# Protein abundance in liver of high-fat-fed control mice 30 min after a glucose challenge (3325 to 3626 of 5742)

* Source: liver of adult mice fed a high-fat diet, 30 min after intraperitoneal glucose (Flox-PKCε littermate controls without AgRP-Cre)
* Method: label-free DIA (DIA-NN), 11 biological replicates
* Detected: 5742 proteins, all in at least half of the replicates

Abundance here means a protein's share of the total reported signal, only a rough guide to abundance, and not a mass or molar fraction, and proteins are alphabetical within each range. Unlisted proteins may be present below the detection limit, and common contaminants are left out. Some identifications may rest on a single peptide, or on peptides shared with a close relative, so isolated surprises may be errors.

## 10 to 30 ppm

| gene name | protein name |
| --- | --- |
| A430005L14Rik | RIKEN cDNA A430005L14 gene |
| Aagab | Alpha- and gamma-adaptin-binding protein p34 |
| Aars2 | Alanine--tRNA ligase, mitochondrial |
| Abhd3 | Phospholipase ABHD3 |
| Ablim1 | Actin-binding LIM protein 1 |
| Acnat2 | Acyl-coenzyme A amino acid N-acyltransferase 2 |
| Acot9 | Acyl-coenzyme A thioesterase 9, mitochondrial |
| Acp2 | Lysosomal acid phosphatase |
| Adck1 | AarF domain-containing protein kinase 1 |
| Add1 | Alpha-adducin |
| Afg1l | AFG1-like ATPase |
| Ago2 | Protein argonaute-2 |
| Ahctf1 | Protein ELYS |
| Ahsa2 | Activator of 90 kDa heat shock protein ATPase homolog 2 |
| Akap8 | A-kinase anchor protein 8 |
| Ank1 | Ankyrin-1 |
| Ankfy1 | Rabankyrin-5 |
| Ankle2 | Ankyrin repeat and LEM domain-containing protein 2 |
| Apom | Apolipoprotein M |
| Appl1 | DCC-interacting protein 13-alpha |
| Arfgap1 | ADP-ribosylation factor GTPase-activating protein 1 |
| Arfgef2 | Brefeldin A-inhibited guanine nucleotide-exchange protein 2 |
| Arvcf | Splicing regulator ARVCF |
| Aspa | Aspartoacylase |
| Atg4b | Cysteine protease ATG4B |
| Atg5 | Autophagy protein 5 |
| Atpaf2 | ATP synthase mitochondrial F1 complex assembly factor 2 |
| B4galt5 | Beta-1,4-galactosyltransferase 5 |
| Bag4 | BAG family molecular chaperone regulator 4 |
| Bcas2 | Pre-mRNA-splicing factor SPF27 |
| Birc6 | Dual E2 ubiquitin-conjugating enzyme/E3 ubiquitin-protein ligase BIRC6 |
| Borcs5 | BLOC-1-related complex subunit 5 |
| Bpnt2 | Golgi-resident adenosine 3',5'-bisphosphate 3'-phosphatase |
| Brcc3 | Lys-63-specific deubiquitinase BRCC36 |
| C9 | Complement component C9 |
| Camk2d | Calcium/calmodulin-dependent protein kinase type II subunit delta |
| Ccdc127 | Coiled-coil domain-containing protein 127 |
| Ccdc43 | Coiled-coil domain-containing protein 43 |
| Ccdc9 | Coiled-coil domain-containing protein 9 |
| Cd163 | Scavenger receptor cysteine-rich type 1 protein M130 |
| Cd5l | CD5 antigen-like |
| Cdc34 | Ubiquitin-conjugating enzyme E2 R1 |
| Cdh1 | Cadherin-1 |
| Cdh5 | Cadherin-5 |
| Cdk11b | Cyclin-dependent kinase 11B |
| Cdk9 | Cyclin-dependent kinase 9 |
| Cdkn1b | Cyclin-dependent kinase inhibitor 1B |
| Cebpa | CCAAT/enhancer-binding protein alpha |
| Cebpb | CCAAT/enhancer-binding protein beta |
| Ces1b |  |
| Cggbp1 | CGG triplet repeat-binding protein 1 |
| Chchd1 | Small ribosomal subunit protein mS37 |
| Chchd4 | Mitochondrial intermembrane space import and assembly protein 40 |
| Cherp | Calcium homeostasis endoplasmic reticulum protein |
| Chmp1b2 | Charged multivesicular body protein 1B2 |
| Ciao3 | Cytosolic iron-sulfur assembly component 3 |
| Clec4g | C-type lectin domain family 4 member G |
| Cnn2 | Calponin-2 |
| Cog5 | Conserved oligomeric Golgi complex subunit 5 |
| Commd4 | COMM domain-containing protein 4 |
| Commd5 | COMM domain-containing protein 5 |
| Commd7 | COMM domain-containing protein 7 |
| Commd9 | COMM domain-containing protein 9 |
| Copz2 | Coatomer subunit zeta-2 |
| Coq8b | Atypical kinase COQ8B, mitochondrial |
| Cpn1 | Carboxypeptidase N catalytic chain |
| Cradd | Death domain-containing protein CRADD |
| Cryzl1 | Quinone oxidoreductase-like protein 1 |
| Ctbs | Di-N-acetylchitobiase |
| Ctif | CBP80/20-dependent translation initiation factor |
| Cyb5d2 | Neuferricin |
| Cyp7a1 | Cytochrome P450 7A1 |
| Ddx3y | ATP-dependent RNA helicase DDX3Y |
| Degs1 | Sphingolipid delta(4)-desaturase DES1 |
| Dnajc13 |  |
| Dtd1 | D-aminoacyl-tRNA deacylase 1 |
| Dtnb | Dystrobrevin beta |
| Dut | Deoxyuridine 5'-triphosphate nucleotidohydrolase |
| Ear6 |  |
| Efr3a | Protein EFR3 homolog A |
| Eif2b1 | Translation initiation factor eIF2B subunit alpha |
| Eif4g3 | Eukaryotic translation initiation factor 4 gamma 3 |
| Eipr1 | EARP and GARP complex-interacting protein 1 |
| Elmo3 | Engulfment and cell motility protein 3 |
| Elp1 | Elongator complex protein 1 |
| Enpp4 | Bis(5'-adenosyl)-triphosphatase enpp4 |
| Epb41l5 | Band 4.1-like protein 5 |
| Exosc4 | Exosome complex component RRP41 |
| Exosc8 | Exosome complex component RRP43 |
| Ezr | Ezrin |
| Fam91a1 | Protein FAM91A1 |
| Fbxo4 | F-box only protein 4 |
| Fcho2 | F-BAR domain only protein 2 |
| Fermt3 | Fermitin family homolog 3 |
| Flnc | Filamin-C |
| Fmc1 | Protein FMC1 homolog |
| Folr2 | Folate receptor beta |
| Fxr1 | RNA-binding protein FXR1 |
| Gabarap | Gamma-aminobutyric acid receptor-associated protein |
| Gbp7 | Guanylate-binding protein 7 |
| Ggt5 | Glutathione hydrolase 5 proenzyme |
| Ghdc | GH3 domain-containing protein |
| Gimd1 | GTPase IMAP family member GIMD1 |
| Gm12258 | Predicted gene 12258 |
| Gpat4 | Glycerol-3-phosphate acyltransferase 4 |
| Gpcpd1 | Glycerophosphocholine phosphodiesterase GPCPD1 |
| Gpr107 | Protein GPR107 |
| Hamp | Hepcidin |
| Hars2 | Histidine--tRNA ligase, mitochondrial |
| Helz2 | 3'-5' exoribonuclease HELZ2 |
| Hexim1 | Protein HEXIM1 |
| Hgsnat | Heparan-alpha-glucosaminide N-acetyltransferase |
| Icmt | Protein-S-isoprenylcysteine O-methyltransferase |
| Igf2r | Cation-independent mannose-6-phosphate receptor |
| Impdh1 | Inosine-5'-monophosphate dehydrogenase 1 |
| Irgq | Immunity-related GTPase family Q protein |
| Itgav | Integrin alpha-V |
| Itgb2 | Integrin beta-2 |
| Itpr1 | Inositol 1,4,5-trisphosphate-gated calcium channel ITPR1 |
| Ivns1abp | Influenza virus NS1A-binding protein homolog |
| Iws1 | Protein IWS1 homolog |
| Kank2 | KN motif and ankyrin repeat domain-containing protein 2 |
| Kat6a | Histone acetyltransferase KAT6A |
| Kdsr | 3-ketodihydrosphingosine reductase |
| Knl1 | Outer kinetochore KNL1 complex subunit KNL1 |
| Kras | GTPase KRas |
| Kti12 | Protein KTI12 homolog |
| Ktn1 | Kinectin |
| Lamb2 | Laminin subunit beta-2 |
| Ldlrap1 | Low density lipoprotein receptor adapter protein 1 |
| Lemd2 | LEM domain-containing protein 2 |
| Letmd1 | LETM1 domain-containing protein 1 |
| Lgalsl | Galectin-related protein |
| Lias | Lipoyl synthase, mitochondrial |
| Lnpep | Leucyl-cystinyl aminopeptidase |
| Lnpk | Endoplasmic reticulum junction formation protein lunapark |
| Lpin2 | Phosphatidate phosphatase LPIN2 |
| Lsm1 | U6 snRNA-associated Sm-like protein LSm1 |
| Lyrm7 | Complex III assembly factor LYRM7 |
| Magix | PDZ domain-containing protein MAGIX |
| Man2a2 | Alpha-mannosidase 2x |
| Map7d1 | MAP7 domain-containing protein 1 |
| Marcksl1 | MARCKS-related protein |
| Mars2 | Methionine--tRNA ligase, mitochondrial |
| Mcam | Cell surface glycoprotein MUC18 |
| Mcrip1 | Mapk-regulated corepressor-interacting protein 1 |
| Mff | Mitochondrial fission factor |
| Mgam |  |
| Mgat1 | Alpha-1,3-mannosyl-glycoprotein 2-beta-N-acetylglucosaminyltransferase |
| Mib1 | E3 ubiquitin-protein ligase MIB1 |
| Miga2 | Mitoguardin 2 |
| Mms19 | MMS19 nucleotide excision repair protein homolog |
| Mrpl27 | Large ribosomal subunit protein bL27m |
| Mrpl32 | Large ribosomal subunit protein bL32m |
| Mrpl33 | Large ribosomal subunit protein bL33m |
| Mrps18c | Small ribosomal subunit protein bS18m |
| Mthfsl |  |
| Mtres1 | Mitochondrial transcription rescue factor 1 |
| Mul1 | Mitochondrial ubiquitin ligase activator of NFKB 1 |
| Myo3b | Myosin-IIIb |
| N6amt1 |  |
| Naa10 | N-alpha-acetyltransferase 10 |
| Nadk | NAD kinase |
| Nars2 | Asparaginyl-tRNA synthetase |
| Nbas |  |
| Ncbp2 | Nuclear cap-binding protein subunit 2 |
| Ndrg3 | Protein NDRG3 |
| Nectin1 | Nectin-1 |
| Nectin2 | Nectin-2 |
| Nek7 | Serine/threonine-protein kinase Nek7 |
| Nexn | Nexilin |
| Nfic | Nuclear factor 1 C-type |
| Niban1 | Protein Niban 1 |
| Nop2 | 28S rRNA (cytosine-C(5))-methyltransferase |
| Nufip2 | FMR1-interacting protein NUFIP2 |
| Nup153 | Nuclear pore complex protein Nup153 |
| Nup205 |  |
| Nup210 | Nuclear pore membrane glycoprotein 210 |
| Oga | Protein O-GlcNAcase |
| Ogn | Mimecan |
| Oxld1 | Oxidoreductase-like domain-containing protein 1 |
| P4ha1 | Prolyl 4-hydroxylase subunit alpha-1 |
| Pbdc1 | Protein PBDC1 |
| Pdlim7 | PDZ and LIM domain protein 7 |
| Pds5b | Sister chromatid cohesion protein PDS5 homolog B |
| Pdzd11 | PDZ domain-containing protein 11 |
| Pelo | Protein pelota homolog |
| Pelp1 | Proline-, glutamic acid- and leucine-rich protein 1 |
| Pf4 | Platelet factor 4 |
| Pggt1b | Geranylgeranyl transferase type-1 subunit beta |
| Pglyrp2 | N-acetylmuramoyl-L-alanine amidase |
| Pi4k2a | Phosphatidylinositol 4-kinase type 2-alpha |
| Pigk | GPI-anchor transamidase |
| Pigs | GPI-anchor transamidase component PIGS |
| Plcg1 | 1-phosphatidylinositol 4,5-bisphosphate phosphodiesterase gamma-1 |
| Plekha6 | Pleckstrin homology domain-containing family A member 6 |
| Plekhf1 | Pleckstrin homology domain-containing family F member 1 |
| Plekhf2 | Pleckstrin homology domain-containing family F member 2 |
| Plin5 | Perilipin-5 |
| Plrg1 | Pleiotropic regulator 1 |
| Pltp | Phospholipid transfer protein |
| Pnkp | Bifunctional polynucleotide phosphatase/kinase |
| Polr2a | DNA-directed RNA polymerase II subunit RPB1 |
| Polr2e | DNA-directed RNA polymerases I, II, and III subunit RPABC1 |
| Ppfibp2 | Liprin-beta-2 |
| Ppie | Peptidyl-prolyl cis-trans isomerase E |
| Ppip5k2 | Inositol hexakisphosphate and diphosphoinositol-pentakisphosphate kinase 2 |
| Ppp1r10 | Serine/threonine-protein phosphatase 1 regulatory subunit 10 |
| Ppp1r2 | Protein phosphatase inhibitor 2 |
| Ppp6c | Serine/threonine-protein phosphatase 6 catalytic subunit |
| Prkacb | cAMP-dependent protein kinase catalytic subunit beta |
| Prkd3 | Serine/threonine-protein kinase D3 |
| Proz | Vitamin K-dependent protein Z |
| Prpf31 | U4/U6 small nuclear ribonucleoprotein Prp31 |
| Psme3ip1 | PSME3-interacting protein |
| Pyurf | Protein preY, mitochondrial |
| Qrsl1 | Glutamyl-tRNA(Gln) amidotransferase subunit A, mitochondrial |
| Rab3gap1 | Rab3 GTPase-activating protein catalytic subunit |
| Rab3gap2 | Rab3 GTPase-activating protein non-catalytic subunit |
| Rad21 | Double-strand-break repair protein rad21 homolog |
| Rae1 | mRNA export factor |
| Ranbp10 | Ran-binding protein 10 |
| Rap1gds1 | Rap1 GTPase-GDP dissociation stimulator 1 |
| Rarres2 | Retinoic acid receptor responder protein 2 |
| Rbis | Ribosomal biogenesis factor |
| Rbm10 |  |
| Rbm17 | Splicing factor 45 |
| Rbm42 | RNA-binding protein 42 |
| Relch | RAB11-binding protein RELCH |
| Rpa2 | Replication protein A 32 kDa subunit |
| Rpa3 | Replication protein A 14 kDa subunit |
| Rpp25l | Ribonuclease P protein subunit p25-like protein |
| Rps6ka1 | Ribosomal protein S6 kinase alpha-1 |
| Rufy1 | RUN and FYVE domain-containing protein 1 |
| S100a4 | Protein S100-A4 |
| Saa4 | Serum amyloid A-4 protein |
| Saysd1 | SAYSvFN domain-containing protein 1 |
| Scfd2 | Sec1 family domain-containing protein 2 |
| Septin8 | Septin-8 |
| Serpina10 | Protein Z-dependent protease inhibitor |
| Serpina3m | Serine protease inhibitor A3M |
| Sgsh |  |
| Shc1 | SHC-transforming protein 1 |
| Sigirr | Single Ig IL-1-related receptor |
| Slain2 | SLAIN motif-containing protein 2 |
| Slc16a7 | Monocarboxylate transporter 2 |
| Slc47a1 | Multidrug and toxin extrusion protein 1 |
| Sltm | SAFB-like transcription modulator |
| Smarce1 | SWI/SNF-related matrix-associated actin-dependent regulator of chromatin subfamily E member 1 |
| Smpd1 | Sphingomyelin phosphodiesterase |
| Smyd5 | Protein-lysine N-trimethyltransferase SMYD5 |
| Snta1 | Alpha-1-syntrophin |
| Snx7 | Sorting nexin-7 |
| Spata5 |  |
| Sppl2a | Signal peptide peptidase-like 2A |
| Srrm1 | Serine/arginine repetitive matrix protein 1 |
| Ssu72 | RNA polymerase II subunit A C-terminal domain phosphatase SSU72 |
| Stx16 | Syntaxin-16 |
| Stx17 | Syntaxin-17 |
| Stx18 | Syntaxin-18 |
| Stx8 | Syntaxin-8 |
| Stxbp2 | Syntaxin-binding protein 2 |
| Svil | Supervillin |
| Sypl |  |
| Szrd1 | SUZ RNA-binding domain-containing |
| Taf15 |  |
| Tap2 | Antigen peptide transporter 2 |
| Tbc1d17 | TBC1 domain family member 17 |
| Tbcd | Tubulin-specific chaperone D |
| Tcea3 | Transcription elongation factor A protein 3 |
| Tlcd1 | TLC domain-containing protein 1 |
| Tlcd2 | TLC domain-containing protein 2 |
| Tm9sf1 | Transmembrane 9 superfamily member 1 |
| Tmed1 | Transmembrane emp24 domain-containing protein 1 |
| Tmem41a | Transmembrane protein 41A |
| Tnpo2 | Transportin-2 |
| Tns2 | Tensin-2 |
| Tpte |  |
| Trappc1 | Trafficking protein particle complex subunit 1 |
| Trip11 |  |
| Trip12 | E3 ubiquitin-protein ligase TRIP12 |
| Trmt5 | tRNA (guanine(37)-N(1))-methyltransferase |
| Trmu | Mitochondrial tRNA-specific 2-thiouridylase 1 |
| Tspan4 | Tetraspanin-4 |
| Ttc3 | E3 ubiquitin-protein ligase TTC3 |
| Ttc37 |  |
| Tut7 | Terminal uridylyltransferase 7 |
| Ube2f | NEDD8-conjugating enzyme UBE2F |
| Ube3c | Ubiquitin-protein ligase E3C |
| Ubxn6 | UBX domain-containing protein 6 |
| Vamp5 | Vesicle-associated membrane protein 5 |
| Vps45 | Vacuolar protein sorting-associated protein 45 |
| Washc4 | WASH complex subunit 4 |
| Wdr77 | Methylosome protein WDR77 |
| Wdr91 | WD repeat-containing protein 91 |
| Yipf3 | Protein YIPF3 |
| Ythdf3 | YTH domain-containing family protein 3 |
| Yy1 | Transcriptional repressor protein YY1 |
| Zbtb20 | Zinc finger and BTB domain-containing protein 20 |
| Zfpl1 | Zinc finger protein-like 1 |
| Zfr | Zinc finger RNA-binding protein |
| Zw10 | Centromere/kinetochore protein zw10 homolog |